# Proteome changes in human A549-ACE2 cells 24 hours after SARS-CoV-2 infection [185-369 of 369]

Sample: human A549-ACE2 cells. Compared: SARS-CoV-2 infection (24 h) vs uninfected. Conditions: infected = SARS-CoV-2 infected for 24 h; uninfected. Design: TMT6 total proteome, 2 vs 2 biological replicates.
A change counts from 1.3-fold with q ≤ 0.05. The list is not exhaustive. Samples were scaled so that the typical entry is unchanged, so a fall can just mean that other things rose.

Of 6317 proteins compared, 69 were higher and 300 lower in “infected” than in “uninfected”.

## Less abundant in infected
* SEZ6L2 – Seizure 6-like protein 2; 1.5×, 2/2 agree, q=0.005
* FBLN1 – Fibulin-1; 1.5×, 2/2 agree, q=0.008
* CRIM1 – Cysteine-rich motor neuron 1 protein; 1.5×, 2/2 agree, q=0.002
* ZWINT – Outer kinetochore KNL1 complex subunit ZWINT; 1.5×, 2/2 agree, q=0.004
* ORMDL2 – ORM1-like protein 2; 1.5×, 2/2 agree, q=0.05
* UBE2E1 – Ubiquitin-conjugating enzyme E2 E1; 1.5×, 2/2 agree, q=0.0007
* MUC5B – Mucin-5B; 1.5×, 2/2 agree, q=0.006
* TCEAL4 – Transcription elongation factor A protein-like 4; 1.5×, 2/2 agree, q=0.002
* TNFRSF1A – Tumor necrosis factor receptor superfamily member 1A; 1.5×, 2/2 agree, q=0.01
* GALNS – N-acetylgalactosamine-6-sulfatase; 1.5×, 2/2 agree, q=0.002
* LIX1L – LIX1-like protein; 1.5×, 2/2 agree, q=0.003
* JAK1 – Tyrosine-protein kinase; 1.5×, 2/2 agree, q=0.0007
* RND3 – Rho-related GTP-binding protein RhoE; 1.5×, 2/2 agree, q=0.008
* CHD6 – Chromodomain-helicase-DNA-binding protein 6; 1.5×, 2/2 agree, q=0.01
* NUSAP1 – Nucleolar and spindle-associated protein 1; 1.5×, 2/2 agree, q=0.0004
* OSBPL2 – Oxysterol-binding protein; 1.5×, 2/2 agree, q=0.002
* FAM13A – Protein FAM13A; 1.5×, 2/2 agree, q=0.007
* ZNF146 – Zinc finger protein OZF; 1.5×, 2/2 agree, q=0.01
* LRRC41 – Leucine-rich repeat-containing protein 41; 1.5×, 2/2 agree, q=0.002
* FGFR4 – Fibroblast growth factor receptor 4; 1.5×, 2/2 agree, q=0.006
* CP – Ceruloplasmin; 1.5×, 2/2 agree, q=0.02
* DNAJB6 – DnaJ homolog subfamily B member 6; 1.5×, 2/2 agree, q=0.002
* CDK5RAP1 – Mitochondrial tRNA methylthiotransferase CDK5RAP1; 1.5×, 2/2 agree, q=0.0008
* LRPAP1 – Alpha-2-macroglobulin receptor-associated protein; 1.5×, 2/2 agree, q=0.0004
* AHDC1 – Transcription factor Gibbin; 1.5×, 2/2 agree, q=0.01
* TGOLN2 – Trans-Golgi network integral membrane protein 2; 1.5×, 2/2 agree, q=0.002
* PHLDA3 – Pleckstrin homology-like domain family A member 3; 1.5×, 2/2 agree, q=0.004
* NUF2 – Kinetochore protein Nuf2; 1.4×, 2/2 agree, q=0.0008
* CCPG1 – Cell cycle progression protein 1; 1.4×, 2/2 agree, q=0.0006
* TPGS1 – Tubulin polyglutamylase complex subunit 1; 1.4×, 2/2 agree, q=0.02
* CLDN2 – Claudin-2; 1.4×, 2/2 agree, q=0.03
* FAM204A – Protein FAM204A; 1.4×, 2/2 agree, q=0.02
* ABHD4 – (Lyso)-N-acylphosphatidylethanolamine lipase; 1.4×, 2/2 agree, q=0.007
* MTCL2 – Microtubule cross-linking factor 2; 1.4×, 2/2 agree, q=0.02
* BCHE – Cholinesterase; 1.4×, 2/2 agree, q=0.004
* TIMMDC1 – Complex I assembly factor TIMMDC1, mitochondrial; 1.4×, 2/2 agree, q=0.0005
* DTL – Denticleless protein homolog; 1.4×, 2/2 agree, q=0.001
* FBXW8 – F-box/WD repeat-containing protein 8; 1.4×, 2/2 agree, q=0.009
* TIMM23 – Mitochondrial import inner membrane translocase subunit Tim23; 1.4×, 2/2 agree, q=0.005
* SIL1 – Nucleotide exchange factor SIL1; 1.4×, 2/2 agree, q=0.001
* ROBO1 – Roundabout homolog 1; 1.4×, 2/2 agree, q=0.0009
* DHCR24 – Delta(24)-sterol reductase; 1.4×, 2/2 agree, q=0.02
* KMT2C – Histone-lysine N-methyltransferase 2C; 1.4×, 2/2 agree, q=0.001
* NEU1 – Exo-alpha-sialidase; 1.4×, 2/2 agree, q=0.005
* CST3 – Cystatin-C; 1.4×, 2/2 agree, q=0.004
* SORT1 – Sortilin; 1.4×, 2/2 agree, q=0.005
* ERBB2 – Receptor tyrosine-protein kinase erbB-2; 1.4×, 2/2 agree, q=0.004
* PLK1 – Serine/threonine-protein kinase PLK1; 1.4×, 2/2 agree, q=0.0006
* SUN2 – SUN domain-containing protein 2; 1.4×, 2/2 agree, q=0.0006
* STAU2 – Double-stranded RNA-binding protein Staufen homolog 2; 1.4×, 2/2 agree, q=0.002
* IK – Protein Red; 1.4×, 2/2 agree, q=0.0006
* DDA1 – DET1- and DDB1-associated protein 1; 1.4×, 2/2 agree, q=0.005
* TNS2 – Tensin-2; 1.4×, 2/2 agree, q=0.006
* B2M – Beta-2-microglobulin; 1.4×, 2/2 agree, q=0.03
* OAT – Ornithine aminotransferase, mitochondrial; 1.4×, 2/2 agree, q=0.002
* SEC14L1 – SEC14-like protein 1; 1.4×, 2/2 agree, q=0.01
* TFRC – Transferrin receptor protein 1; 1.4×, 2/2 agree, q=0.0007
* CEP55 – Centrosomal protein of 55 kDa; 1.4×, 2/2 agree, q=0.0007
* TGFBR1 – Receptor protein serine/threonine kinase; 1.4×, 2/2 agree, q=0.03
* SERINC5 – Serine incorporator 5; 1.4×, 2/2 agree, q=0.008
* TAX1BP1 – Tax1-binding protein 1; 1.4×, 2/2 agree, q=0.0007
* RPL22L1 – 60S ribosomal protein L22-like 1; 1.4×, 2/2 agree, q=0.0007
* HELLS – Helicase, lymphoid-specific, isoform CRA_b; 1.4×, 2/2 agree, q=0.001
* KIF20B – Kinesin-like protein KIF20B; 1.4×, 2/2 agree, q=0.0007
* CTSD – Cathepsin D; 1.4×, 2/2 agree, q=0.002
* LAMA5 – Laminin subunit alpha-5; 1.4×, 2/2 agree, q=0.0007
* ISCA1 – Iron-sulfur cluster assembly 1 homolog, mitochondrial; 1.4×, 2/2 agree, q=0.02
* SKA2 – Spindle and kinetochore-associated protein 2; 1.4×, 2/2 agree, q=0.01
* APOBEC3B – DNA dC->dU-editing enzyme APOBEC-3B; 1.4×, 2/2 agree, q=0.002
* ANKRD26 – Ankyrin repeat domain-containing protein 26; 1.4×, 2/2 agree, q=0.02
* PEX13 – Peroxisomal membrane protein PEX13; 1.4×, 2/2 agree, q=0.006
* KCTD3 – BTB/POZ domain-containing protein KCTD3; 1.4×, 2/2 agree, q=0.009
* TSPAN3 – Tetraspanin-3; 1.4×, 2/2 agree, q=0.003
* ORC6 – Origin recognition complex subunit 6; 1.4×, 2/2 agree, q=0.0009
* PBXIP1 – Pre-B-cell leukemia transcription factor-interacting protein 1; 1.4×, 2/2 agree, q=0.0009
* USP33 – Ubiquitin carboxyl-terminal hydrolase 33; 1.4×, 2/2 agree, q=0.01
* CD63 – CD63 antigen; 1.4×, 2/2 agree, q=0.0008
* ZMAT2 – Zinc finger matrin-type protein 2; 1.4×, 2/2 agree, q=0.0008
* FBXO11 – F-box only protein 11; 1.4×, 2/2 agree, q=0.004
* SLBP – Histone RNA hairpin-binding protein; 1.4×, 2/2 agree, q=0.007
* CKAP2L – Cytoskeleton-associated protein 2-like; 1.4×, 2/2 agree, q=0.01
* CDK5RAP2 – CDK5 regulatory subunit-associated protein 2; 1.4×, 2/2 agree, q=0.001
* MARF1 – Meiosis regulator and mRNA stability factor 1; 1.4×, 2/2 agree, q=0.02
* RNF216 – E3 ubiquitin-protein ligase RNF216; 1.4×, 2/2 agree, q=0.005
* AURKA – Aurora kinase A; 1.4×, 2/2 agree, q=0.001
* FAM32A – Protein FAM32A; 1.4×, 2/2 agree, q=0.003
* AGRN – Agrin; 1.4×, 2/2 agree, q=0.002
* COA3 – Cytochrome c oxidase assembly factor 3 homolog, mitochondrial; 1.4×, 2/2 agree, q=0.003
* UHRF1 – RING-type E3 ubiquitin transferase; 1.4×, 2/2 agree, q=0.02
* CA9 – Carbonic anhydrase 9; 1.4×, 2/2 agree, q=0.01
* FKBP8 – Peptidyl-prolyl cis-trans isomerase FKBP8; 1.4×, 2/2 agree, q=0.0009
* B4GALNT1 – Beta-1,4 N-acetylgalactosaminyltransferase 1; 1.4×, 2/2 agree, q=0.03
* GPT2 – Alanine aminotransferase 2; 1.4×, 2/2 agree, q=0.004
* HLTF – Helicase-like transcription factor; 1.4×, 2/2 agree, q=0.001
* ANTXR1 – Anthrax toxin receptor 1; 1.4×, 2/2 agree, q=0.003
* NUFIP1 – FMR1-interacting protein NUFIP1; 1.4×, 2/2 agree, q=0.005
* PRC1 – Protein regulator of cytokinesis 1; 1.4×, 2/2 agree, q=0.0009
* HMCES – Abasic site processing protein HMCES; 1.4×, 2/2 agree, q=0.003
* AP1G2 – AP-1 complex subunit gamma-like 2; 1.4×, 2/2 agree, q=0.006
* IL6ST – Interleukin-6 receptor subunit beta; 1.4×, 2/2 agree, q=0.003
* BUB1 – Mitotic checkpoint serine/threonine-protein kinase BUB1; 1.4×, 2/2 agree, q=0.005
* ZBTB33 – Transcriptional regulator Kaiso; 1.4×, 2/2 agree, q=0.006
* EAPP – E2F-associated phosphoprotein; 1.4×, 2/2 agree, q=0.007
* MEX3C – RNA-binding E3 ubiquitin-protein ligase MEX3C; 1.4×, 2/2 agree, q=0.03
* ARNT – Aryl hydrocarbon receptor nuclear translocator; 1.4×, 2/2 agree, q=0.002
* SLC15A4 – Solute carrier family 15 member 4; 1.4×, 2/2 agree, q=0.01
* MKI67 – Proliferation marker protein Ki-67; 1.4×, 2/2 agree, q=0.009
* SEC62 – Translocation protein SEC62; 1.4×, 2/2 agree, q=0.002
* XRCC3 – DNA repair protein XRCC3; 1.4×, 2/2 agree, q=0.03
* ENTPD6 – Ectonucleoside triphosphate diphosphohydrolase 6; 1.4×, 2/2 agree, q=0.02
* FNDC3B – Fibronectin type III domain-containing protein 3B; 1.4×, 2/2 agree, q=0.001
* HJURP – Holliday junction recognition protein; 1.4×, 2/2 agree, q=0.03
* PBX1 – Pre-B-cell leukemia transcription factor 1; 1.4×, 2/2 agree, q=0.008
* FANCI – Fanconi anemia group I protein; 1.4×, 2/2 agree, q=0.001
* GGCX – Vitamin K-dependent gamma-carboxylase; 1.3×, 2/2 agree, q=0.003
* SLC29A2 – Equilibrative nucleoside transporter 2; 1.3×, 2/2 agree, q=0.007
* SPAG5 – Sperm-associated antigen 5; 1.3×, 2/2 agree, q=0.001
* CTSL – Procathepsin L; 1.3×, 2/2 agree, q=0.003
* ZCRB1 – Zinc finger CCHC-type and RNA-binding motif-containing protein 1; 1.3×, 2/2 agree, q=0.02
* HAVCR1 – Hepatitis A virus cellular receptor 1; 1.3×, 2/2 agree, q=0.001
* ACTR6 – Actin-related protein 6; 1.3×, 2/2 agree, q=0.007
* GOLM1 – Golgi membrane protein 1; 1.3×, 2/2 agree, q=0.004
* PEG10 – Retrotransposon-derived protein PEG10; 1.3×, 2/2 agree, q=0.001
* CTSA – Lysosomal protective protein; 1.3×, 2/2 agree, q=0.004
* PREPL – Prolyl endopeptidase-like; 1.3×, 2/2 agree, q=0.002
* FANCD2 – Fanconi anemia group D2 protein; 1.3×, 2/2 agree, q=0.002
* PPT1 – Palmitoyl-protein hydrolase 1; 1.3×, 2/2 agree, q=0.005
* MUC5AC – Mucin-5AC; 1.3×, 2/2 agree, q=0.002
* MRC2 – C-type mannose receptor 2; 1.3×, 2/2 agree, q=0.003
* POLR2L – DNA-directed RNA polymerases I, II, and III subunit RPABC5; 1.3×, 2/2 agree, q=0.03
* ITM2B – Integral membrane protein 2; 1.3×, 2/2 agree, q=0.02
* OBSL1 – Obscurin-like protein 1; 1.3×, 2/2 agree, q=0.009
* RAD51AP1 – RAD51-associated protein 1; 1.3×, 2/2 agree, q=0.004
* CLSPN – Claspin; 1.3×, 2/2 agree, q=0.01
* CLN5 – Ceroid-lipofuscinosis neuronal protein 5; 1.3×, 2/2 agree, q=0.03
* TOP2A – DNA topoisomerase 2-alpha; 1.3×, 2/2 agree, q=0.02
* RBL1 – Retinoblastoma-like protein 1; 1.3×, 2/2 agree, q=0.004
* SLC16A4 – Monocarboxylate transporter 5; 1.3×, 2/2 agree, q=0.04
* ASPM – Abnormal spindle-like microcephaly-associated protein; 1.3×, 2/2 agree, q=0.03
* NDC80 – Kinetochore protein NDC80 homolog; 1.3×, 2/2 agree, q=0.006
* CWF19L2 – CWF19-like protein 2; 1.3×, 2/2 agree, q=0.02
* TYSND1 – Peroxisomal leader peptide-processing protease; 1.3×, 2/2 agree, q=0.008
* FAR1 – Fatty acyl-CoA reductase 1; 1.3×, 2/2 agree, q=0.004
* BCAS1 – Breast carcinoma-amplified sequence 1; 1.3×, 2/2 agree, q=0.02
* FBH1 – DNA helicase; 1.3×, 2/2 agree, q=0.006
* AMFR – E3 ubiquitin-protein ligase AMFR; 1.3×, 2/2 agree, q=0.004
* PDSS1 – All trans-polyprenyl-diphosphate synthase PDSS1; 1.3×, 2/2 agree, q=0.006
* MIS18A – Protein Mis18-alpha; 1.3×, 2/2 agree, q=0.008
* PRCP – Lysosomal Pro-X carboxypeptidase; 1.3×, 2/2 agree, q=0.004
* TSPAN6 – Tetraspanin-6; 1.3×, 2/2 agree, q=0.002
* KLHDC2 – Kelch domain-containing protein 2; 1.3×, 2/2 agree, q=0.02
* ASF1A – Histone chaperone ASF1A; 1.3×, 2/2 agree, q=0.05
* GPRIN3 – G protein-regulated inducer of neurite outgrowth 3; 1.3×, 2/2 agree, q=0.006
* NEO1 – Neogenin; 1.3×, 2/2 agree, q=0.01
* FUCA2 – Plasma alpha-L-fucosidase; 1.3×, 2/2 agree, q=0.002
* DMXL1 – DmX-like protein 1; 1.3×, 2/2 agree, q=0.002
* SMU1 – WD40 repeat-containing protein SMU1; 1.3×, 2/2 agree, q=0.01
* DDX56 – Probable ATP-dependent RNA helicase DDX56; 1.3×, 2/2 agree, q=0.002
* CD109 – CD109 antigen; 1.3×, 2/2 agree, q=0.002
* PRPF31 – U4/U6 small nuclear ribonucleoprotein Prp31; 1.3×, 2/2 agree, q=0.002
* ATP6AP1 – V-type proton ATPase subunit S1; 1.3×, 2/2 agree, q=0.002
* SPDL1 – Protein Spindly; 1.3×, 2/2 agree, q=0.002
* NDUFA4 – Cytochrome c oxidase subunit NDUFA4; 1.3×, 2/2 agree, q=0.005
* ADAM17 – Disintegrin and metalloproteinase domain-containing protein 17; 1.3×, 2/2 agree, q=0.004
* CPD – Carboxypeptidase D; 1.3×, 2/2 agree, q=0.002
* CEP89 – Centrosomal protein of 89 kDa; 1.3×, 2/2 agree, q=0.05
* C8orf82 – UPF0598 protein C8orf82; 1.3×, 2/2 agree, q=0.02
* BSG – Basigin; 1.3×, 2/2 agree, q=0.002
* GBA – Glucosylceramidase; 1.3×, 2/2 agree, q=0.002
* CDC20 – Cell division cycle protein 20 homolog; 1.3×, 2/2 agree, q=0.02
* FN1 – Fibronectin; 1.3×, 2/2 agree, q=0.01
* LRP1 – Prolow-density lipoprotein receptor-related protein 1; 1.3×, 2/2 agree, q=0.007
* BRF1 – Transcription factor IIIB 90 kDa subunit; 1.3×, 2/2 agree, q=0.009
* TCF12 – Transcription factor 12; 1.3×, 2/2 agree, q=0.004
* CDC123 – Translation initiation factor eIF2 assembly protein; 1.3×, 2/2 agree, q=0.003
* CENPH – Centromere protein H; 1.3×, 2/2 agree, q=0.007
* TMEM214 – Transmembrane protein 214; 1.3×, 2/2 agree, q=0.006
* RFX7 – DNA-binding protein RFX7; 1.3×, 2/2 agree, q=0.01
* SKA1 – SKA complex subunit 1; 1.3×, 2/2 agree, q=0.02
* GATAD1 – GATA zinc finger domain-containing protein 1; 1.3×, 2/2 agree, q=0.02
* PFKFB3 – 6-phosphofructo-2-kinase; 1.3×, 2/2 agree, q=0.01
* ZFP36L2 – mRNA decay activator protein ZFP36L2; 1.3×, 2/2 agree, q=0.01
* BRCA1 – Breast cancer type 1 susceptibility protein; 1.3×, 2/2 agree, q=0.01
* PTGS2 – Prostaglandin G/H synthase 2; 1.3×, 2/2 agree, q=0.01
* DHX8 – ATP-dependent RNA helicase DHX8; 1.3×, 2/2 agree, q=0.003